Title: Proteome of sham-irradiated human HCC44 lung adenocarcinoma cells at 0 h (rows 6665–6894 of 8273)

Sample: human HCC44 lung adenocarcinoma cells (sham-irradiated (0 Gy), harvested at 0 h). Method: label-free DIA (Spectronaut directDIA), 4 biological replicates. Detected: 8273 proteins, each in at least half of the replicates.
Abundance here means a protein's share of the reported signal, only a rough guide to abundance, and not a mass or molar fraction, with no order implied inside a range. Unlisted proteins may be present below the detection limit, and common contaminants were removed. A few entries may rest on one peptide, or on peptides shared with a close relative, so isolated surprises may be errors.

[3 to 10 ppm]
AAMDC (Mth938 domain-containing protein) [Q9H7C9]; ABCC10 (ATP-binding cassette sub-family C member 10) [Q5T3U5]; ABL1 (Tyrosine-protein kinase ABL1) [P00519]; ACADS (Short-chain specific acyl-CoA dehydrogenase, mitochondrial) [P16219]; ACOT4 (Peroxisomal succinyl-coenzyme A thioesterase) [Q8N9L9]; ACTR5 (Actin-related protein 5) [Q9H9F9]; ADCK1 (AarF domain-containing protein kinase 1) [Q86TW2]; ADSS1 (Adenylosuccinate synthetase isozyme 1) [Q8N142]; AGFG2 (Arf-GAP domain and FG repeat-containing protein 2) [O95081]; AJUBA (LIM domain-containing protein ajuba) [Q96IF1]; AKAP10 (A-kinase anchor protein 10, mitochondrial) [O43572]; AMD1 (S-adenosylmethionine decarboxylase proenzyme) [P17707]; ANGPTL4 (Angiopoietin-related protein 4) [Q9BY76]; ANKRD11 (Ankyrin repeat domain-containing protein 11) [Q6UB99].
ANKRD46 (Ankyrin repeat domain-containing protein 46) [Q86W74]; ANKS1A (Ankyrin repeat and SAM domain-containing protein 1A) [Q92625]; APC (Adenomatous polyposis coli protein) [P25054]; APEX2 (DNA-(apurinic or apyrimidinic site) endonuclease 2) [Q9UBZ4]; ARHGAP21 (Rho GTPase-activating protein 21) [Q5T5U3]; BANP (Protein BANP) [Q8N9N5]; BCR (Breakpoint cluster region protein) [P11274]; BFAR (Bifunctional apoptosis regulator) [Q9NZS9]; BHLHE40 (Class E basic helix-loop-helix protein 40) [O14503]; BIRC6 (Baculoviral IAP repeat containing 6) [A0A8V8TQB4]; BRAF (Serine/threonine-protein kinase B-raf) [P15056]; BRAP (BRCA1-associated protein) [Q7Z569]; CALCOCO1 (Calcium-binding and coiled-coil domain-containing protein 1) [Q9P1Z2]; CALCOCO2 (Calcium-binding and coiled-coil domain-containing protein 2) [Q13137].
CCDC126 (Coiled-coil domain-containing protein 126) [Q96EE4]; CCDC174 (Coiled-coil domain-containing protein 174) [Q6PII3]; CCM2 (Cerebral cavernous malformations 2 protein) [Q9BSQ5]; CDK19 (Cyclin-dependent kinase 19) [Q9BWU1]; CENPE (Centromere-associated protein E) [Q02224]; CHML (Rab proteins geranylgeranyltransferase component A 2) [P26374]; CHMP7 (Charged multivesicular body protein 7) [Q8WUX9]; CHST12 (Carbohydrate sulfotransferase 12) [Q9NRB3]; CHST7 (Carbohydrate sulfotransferase 7) [Q9NS84]; CIB1 (Calcium and integrin-binding protein 1) [Q99828]; CKS1B (Cyclin-dependent kinases regulatory subunit 1) [P61024]; CLN3 (Battenin) [Q13286]; CLSPN (Claspin) [Q9HAW4]; COG3 (Conserved oligomeric Golgi complex subunit 3) [Q96JB2].
COL3A1 (Collagen alpha-1(III) chain) [P02461]; COL5A2 (Collagen alpha-2(V) chain) [P05997]; CUEDC2 (CUE domain-containing protein 2) [Q9H467]; CWC27 (Spliceosome-associated protein CWC27 homolog) [Q6UX04]; CXCR4 (C-X-C chemokine receptor type 4) [P61073]; CXorf38 (Uncharacterized protein CXorf38) [Q8TB03]; DCAF5 (DDB1- and CUL4-associated factor 5) [Q96JK2]; DHX32 (Putative pre-mRNA-splicing factor ATP-dependent RNA helicase DHX32) [Q7L7V1]; DLGAP4 (Disks large-associated protein 4) [Q9Y2H0]; DNASE1L1 (Deoxyribonuclease-1-like 1) [P49184]; DYNLL2 (Dynein light chain 2, cytoplasmic) [Q96FJ2]; EFCAB14 (EF-hand calcium-binding domain-containing protein 14) [O75071]; EIF4ENIF1 (Eukaryotic translation initiation factor 4E transporter) [Q9NRA8]; ELP4 (Elongator complex protein 4) [Q96EB1].
EMILIN2 (EMILIN-2) [Q9BXX0]; ENOSF1 (Mitochondrial enolase superfamily member 1) [Q7L5Y1]; EPGN (Epigen) [Q6UW88]; ERCC6 (Chimeric ERCC6-PGBD3 protein) [P0DP91]; ESCO2 (N-acetyltransferase ESCO2) [Q56NI9]; ETNK1 (Ethanolamine kinase 1) [Q9HBU6]; FADD (FAS-associated death domain protein) [Q13158]; FAM111A (Serine protease FAM111A) [Q96PZ2]; FAM98C (Protein FAM98C) [Q17RN3]; FAP (Prolyl endopeptidase FAP) [Q12884]; FBXO28 (F-box only protein 28) [Q9NVF7]; FBXO30 (F-box only protein 30) [Q8TB52]; FBXO9 (F-box only protein 9) [Q9UK97]; FCHSD2 (F-BAR and double SH3 domains protein 2) [O94868].
FER (Tyrosine-protein kinase Fer) [P16591]; FHIP2A (FHF complex subunit HOOK interacting protein 2A) [Q5W0V3]; FKTN (Ribitol-5-phosphate transferase FKTN) [O75072]; FOXC1 (Forkhead box protein C1) [Q12948]; FOXP1 (Forkhead box protein P1) [Q9H334]; FRMD8 (FERM domain-containing protein 8) [Q9BZ67]; GALM (Galactose mutarotase) [B8ZZ75]; GAS6 (Growth arrest-specific protein 6) [Q14393]; GDPD1 (Lysophospholipase D GDPD1) [Q8N9F7]; GINS1 (DNA replication complex GINS protein PSF1) [Q14691]; GLYR1 (Cytokine-like nuclear factor N-PAC) [Q49A26]; GNG11 (Guanine nucleotide-binding protein G(I)/G(S)/G(O) subunit gamma-11) [P61952]; GON4L (GON-4-like protein) [Q3T8J9]; GORAB (RAB6-interacting golgin) [Q5T7V8].
GPBP1L1 (Vasculin-like protein 1) [Q9HC44]; GPRIN1 (G protein-regulated inducer of neurite outgrowth 1) [Q7Z2K8]; GSDME (Gasdermin-E) [O60443]; H2AX (Histone H2AX) [P16104]; HERPUD1 (Homocysteine-responsive endoplasmic reticulum-resident ubiquitin-like domain member 1 protein) [Q15011]; HIVEP1 (Zinc finger protein 40) [P15822]; HOMER1 (Homer protein homolog 1) [Q86YM7]; ICAM2 (Intercellular adhesion molecule 2) [P13598]; IER3 (Radiation-inducible immediate-early gene IEX-1) [P46695]; IFNAR1 (Interferon alpha/beta receptor 1) [P17181]; IFT22 (Intraflagellar transport protein 22 homolog) [Q9H7X7]; IFT25 (Intraflagellar transport protein 25 homolog) [Q9Y547]; IGSF3 (Immunoglobulin superfamily member 3) [O75054]; INO80 (Chromatin-remodeling ATPase INO80) [Q9ULG1].
INO80C (INO80 complex subunit C) [Q6PI98]; JRK (Jerky protein homolog) [O75564]; KAT7 (Histone acetyltransferase KAT7) [O95251]; KCMF1 (E3 ubiquitin-protein ligase KCMF1) [Q9P0J7]; KCNN4 (Intermediate conductance calcium-activated potassium channel protein 4) [O15554]; KEAP1 (Kelch-like ECH-associated protein 1) [Q14145]; KIF1C (Kinesin-like protein KIF1C) [O43896]; KIF3B (Kinesin-like protein KIF3B) [O15066]; KIR3DX1 (Putative killer cell immunoglobulin-like receptor-like protein KIR3DX1) [Q9H7L2]; KLF5 (Krueppel-like factor 5) [Q13887]; KLHL11 (Kelch-like protein 11) [Q9NVR0]; KLHL20 (Kelch-like protein 20) [Q9Y2M5]; KMT2D (Histone-lysine N-methyltransferase 2D) [O14686]; KNL1 (Outer kinetochore KNL1 complex subunit KNL1) [Q8NG31].
LAPTM4A (Lysosomal-associated transmembrane protein 4A) [Q15012]; LCMT1 (Leucine carboxyl methyltransferase 1) [Q9UIC8]; LGR4 (Leucine-rich repeat-containing G-protein coupled receptor 4) [Q9BXB1]; LIMD1 (LIM domain-containing protein 1) [Q9UGP4]; LIN52 (Protein lin-52 homolog) [Q52LA3]; LMBRD1 (Lysosomal cobalamin transport escort protein LMBD1) [Q9NUN5]; LOXL1 (Lysyl oxidase homolog 1) [Q08397]; LRRC42 (Leucine-rich repeat-containing protein 42) [Q9Y546]; LRRFIP2 (Leucine-rich repeat flightless-interacting protein 2) [Q9Y608]; MAML1 (Mastermind-like protein 1) [Q92585]; MAPK8 (Mitogen-activated protein kinase 8) [P45983]; MAZ (Myc-associated zinc finger protein) [P56270]; MCM9 (DNA helicase MCM9) [Q9NXL9]; MECP2 (Methyl-CpG-binding protein 2) [P51608].
MEGF9 (Multiple epidermal growth factor-like domains protein 9) [Q9H1U4]; MELK (Maternal embryonic leucine zipper kinase) [Q14680]; MFSD6 (Major facilitator superfamily domain-containing protein 6) [Q6ZSS7]; MIB1 (E3 ubiquitin-protein ligase MIB1) [Q86YT6]; MIER2 (Mesoderm induction early response protein 2) [Q8N344]; MKLN1 (Muskelin) [Q9UL63]; MREG (Melanoregulin) [Q8N565]; MTCL2 (Microtubule cross-linking factor 2) [O94964]; MZT2A (Mitotic-spindle organizing protein 2A) [Q6P582]; NAAA (N-acylethanolamine-hydrolyzing acid amidase) [Q02083]; NAB1 (NGFI-A-binding protein 1) [Q13506]; NABP2 (SOSS complex subunit B1) [Q9BQ15]; NADSYN1 (Glutamine-dependent NAD(+) synthetase) [Q6IA69]; NCOA2 (Nuclear receptor coactivator 2) [Q15596].
NCOA7 (Nuclear receptor coactivator 7) [Q8NI08]; NDFIP2 (NEDD4 family-interacting protein 2) [Q9NV92]; NFIX (Nuclear factor 1 X-type) [Q14938]; NIF3L1 (NIF3-like protein 1) [Q9GZT8]; NIPAL3 (NIPA-like protein 3) [Q6P499]; NKIRAS2 (NF-kappa-B inhibitor-interacting Ras-like protein 2) [Q9NYR9]; NMT2 (Glycylpeptide N-tetradecanoyltransferase 2) [O60551]; NTN4 (Netrin-4) [Q9HB63]; NUDT6 (Nucleoside diphosphate-linked moiety X motif 6) [P53370]; OGFRL1 (Opioid growth factor receptor-like protein 1) [Q5TC84]; OPTN (Optineurin) [Q96CV9]; OSBPL6 (Oxysterol-binding protein-related protein 6) [Q9BZF3]; PCNT (Pericentrin) [O95613]; PCNX3 (Pecanex-like protein 3) [Q9H6A9].
PDE10A (cAMP and cAMP-inhibited cGMP 3',5'-cyclic phosphodiesterase 10A) [Q9Y233]; PDE6D (Retinal rod rhodopsin-sensitive cGMP 3',5'-cyclic phosphodiesterase subunit delta) [O43924]; PHKA1 (Phosphorylase b kinase regulatory subunit alpha, skeletal muscle isoform) [P46020]; PLA2G4A (Cytosolic phospholipase A2) [P47712]; PLCG1 (1-phosphatidylinositol 4,5-bisphosphate phosphodiesterase gamma-1) [P19174]; PLD6 (Mitochondrial cardiolipin hydrolase) [Q8N2A8]; PLEKHF1 (Pleckstrin homology domain-containing family F member 1) [Q96S99]; PNISR (Arginine/serine-rich protein PNISR) [Q8TF01]; PNMA1 (Paraneoplastic antigen Ma1) [Q8ND90]; POLL (DNA polymerase lambda) [Q9UGP5]; POLR3D (DNA-directed RNA polymerase III subunit RPC4) [P05423]; PPP1R11 (E3 ubiquitin-protein ligase PPP1R11) [O60927]; PPP1R9A (Neurabin-1) [Q9ULJ8]; PRKAR1B (cAMP-dependent protein kinase type I-beta regulatory subunit) [P31321].
PRKCB (Protein kinase C beta type) [P05771]; PROSER3 (Proline and serine rich 3) [A0A2R8Y8D9]; PRXL2B (Prostamide/prostaglandin F synthase) [A0A0G2JSF1]; PYCARD (Apoptosis-associated speck-like protein containing a CARD) [Q9ULZ3]; QRICH1 (Transcriptional regulator QRICH1) [Q2TAL8]; RABEP2 (Rab GTPase-binding effector protein 2) [Q9H5N1]; RABGAP1 (Rab GTPase-activating protein 1) [Q9Y3P9]; RAC3 (Rac family small GTPase 3) [J3KSC4]; RALGAPB (Ral GTPase-activating protein subunit beta) [Q86X10]; RANBP10 (Ran-binding protein 10) [Q6VN20]; RASA2 (Ras GTPase-activating protein 2) [Q15283]; RASSF3 (Ras association domain family member 3) [A0A1B0GUG6]; RAVER2 (Ribonucleoprotein PTB-binding 2) [Q9HCJ3]; RCBTB1 (RCC1 and BTB domain-containing protein 1) [Q8NDN9].
REL (Proto-oncogene c-Rel) [Q04864]; RFX2 (DNA-binding protein RFX2) [P48378]; RFX3 (Transcription factor RFX3) [P48380]; RHPN2 (Rhophilin-2) [Q8IUC4]; RPS6KB2 (Ribosomal protein S6 kinase beta-2) [Q9UBS0]; RRP8 (Ribosomal RNA-processing protein 8) [O43159]; RTN2 (Reticulon-2) [O75298]; SDHAF1 (Succinate dehydrogenase assembly factor 1, mitochondrial) [A6NFY7]; SELENON (Selenoprotein N) [Q9NZV5]; SENP6 (Sentrin-specific protease 6) [Q9GZR1]; SERINC5 (Serine incorporator 5) [Q86VE9]; SETD9 (SET domain-containing protein 9) [Q8NE22]; SLC22A3 (Solute carrier family 22 member 3) [O75751]; SLC25A39 (Mitochondrial glutathione transporter SLC25A39) [Q9BZJ4].
SLC27A1 (Long-chain fatty acid transport protein 1) [Q6PCB7]; SLC7A6OS (Probable RNA polymerase II nuclear localization protein SLC7A6OS) [Q96CW6]; SMAP (Small acidic protein) [O00193]; SNAP47 (Synaptosomal-associated protein 47) [Q5SQN1]; SP2 (Transcription factor Sp2) [Q02086]; SPG11 (Spatacsin) [Q96JI7]; TAB2 (TGF-beta-activated kinase 1 and MAP3K7-binding protein 2) [Q9NYJ8]; TESC (Calcineurin B homologous protein 3) [Q96BS2]; TIMELESS (Protein timeless homolog) [Q9UNS1]; TIMP3 (Metalloproteinase inhibitor 3) [P35625]; TJAP1 (Tight junction-associated protein 1) [Q5JTD0]; TNFRSF9 (Tumor necrosis factor receptor superfamily member 9) [Q07011]; TNK2 (Activated CDC42 kinase 1) [Q07912]; TTC3 (E3 ubiquitin-protein ligase TTC3) [P53804].
TTF2 (Transcription termination factor 2) [Q9UNY4]; TTL (Tubulin--tyrosine ligase) [Q8NG68]; UBP1 (Upstream-binding protein 1) [Q9NZI7]; USP24 (Ubiquitin carboxyl-terminal hydrolase 24) [Q9UPU5]; USP38 (Ubiquitin carboxyl-terminal hydrolase 38) [Q8NB14]; WDCP (WD repeat and coiled-coil-containing protein) [Q9H6R7]; WDFY3 (WD repeat and FYVE domain-containing protein 3) [Q8IZQ1]; WDR91 (WD repeat-containing protein 91) [A4D1P6]; WHR1 (Winged helix repair factor 1) [P49842]; WWOX (WW domain-containing oxidoreductase) [Q9NZC7]; ZBTB9 (Zinc finger and BTB domain-containing protein 9) [Q96C00]; ZNF30 (Zinc finger protein 30) [P17039]; ZNF385A (Zinc finger protein 385A) [Q96PM9]; ZNF503 (Zinc finger protein 503) [Q96F45].
ZNF512B (Zinc finger protein 512B) [Q96KM6]; ZNF544 (Zinc finger protein 544) [Q6NX49]; ZNF574 (Zinc finger protein 574) [Q6ZN55]; ZNF592 (Zinc finger protein 592) [Q92610]; ZNF81 (Zinc finger protein 81) [P51508]; ZNG1B/ZNG1A (Zinc-regulated GTPase metalloprotein activator 1B) [Q8IUF1].